CG8525 CG8525, isoform A in Drosophila melanogaster

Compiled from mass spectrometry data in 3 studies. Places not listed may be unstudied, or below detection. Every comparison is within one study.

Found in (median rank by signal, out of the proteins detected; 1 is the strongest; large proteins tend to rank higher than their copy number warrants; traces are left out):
* S2R+ cells [rank 1400 of 4200 (1 study)]
* whole body [rank 2000 of 3100 (1 study)]

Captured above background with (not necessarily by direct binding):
* cytosolic V5-TurboID vs lacZ without TurboID, in NeutrAvidin pull-downs of biotinylated proteins from fat body of Drosophila melanogaster larvae 6 h after wing imaginal disc ablation: 10x (n=3)
* cytosolic V5-TurboID vs lacZ without TurboID, in NeutrAvidin pull-downs of biotinylated proteins from fat body of Drosophila melanogaster larvae 0 h after wing imaginal disc ablation: 17x (n=3)
* Golgi Mgat2-TurboID vs lacZ without TurboID, in NeutrAvidin pull-downs of biotinylated proteins from fat body of non-ablated Drosophila melanogaster larvae, sampled at the 0 h time point: 2.7x (n=3)
* cytosolic V5-TurboID vs lacZ without TurboID, in NeutrAvidin pull-downs of biotinylated proteins from fat body of non-ablated Drosophila melanogaster larvae, sampled at the 0 h time point: 31x (n=3)
* Golgi Mgat2-TurboID vs lacZ without TurboID, in NeutrAvidin pull-downs of biotinylated proteins from fat body of non-ablated Drosophila melanogaster larvae, sampled at the 6 h time point: 5.8x (n=3)